Foxred2 FAD-dependent oxidoreductase domain-containing protein 2, Mus musculus [Q3USW5]

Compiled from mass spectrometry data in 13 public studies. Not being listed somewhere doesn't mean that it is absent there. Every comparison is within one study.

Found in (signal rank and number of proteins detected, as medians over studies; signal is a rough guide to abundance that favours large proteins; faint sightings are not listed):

sperm [no. 1900 of 4200 (3 studies, 1800 to 2500)]
MutuDC cells [no. 3700 of 6400 (1 study)]
MIN6 cells [no. 5000 of 8300 (1 study)]
primary neurons [no. 5700 of 9200 (1 study)]
cortical neurons [no. 5600 of 8600 (1 study)]
spinal cord stem cell cultures [no. 5400 of 7700 (1 study)]

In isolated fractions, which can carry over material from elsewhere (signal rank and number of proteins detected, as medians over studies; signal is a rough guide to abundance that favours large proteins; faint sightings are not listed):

bone marrow, membranes [no. 2300 of 8500 (1 study)]

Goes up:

CD3/CD28 activation for 24 h vs non-stimulated, empty vector [primary CD4+ T cells from mice transduced with an empty vector]: 3.2× (n=4)
CD3/CD28 activation for 48 h vs non-stimulated, empty vector [primary CD4+ T cells from mice transduced with an empty vector]: 5.2× (n=4)

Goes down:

Eif4a1 knockout vs wild type [splenic B cells from Cd23-cre mice activated for 24 h on CD40L-expressing feeder cells with IL-4]: quantified only in Control (n=3)
late 2-cell embryo vs late 1-cell embryo [mouse oocytes and preimplantation embryos]: quantified only in late 1-cell (n=3)
CpG vs mock [MutuDC dendritic cell line from mouse]: 2× (n=3)
bafilomycin A1 vs mock [MutuDC dendritic cell line from mouse]: 3.9× (n=3)
Psmb7 knockout vs ROSA control knockout, both stimulated with LPS [RAW264.7-Dox-Cas9 mouse macrophage cells with Cas9 induced by doxycycline]: 1.7× (n=3)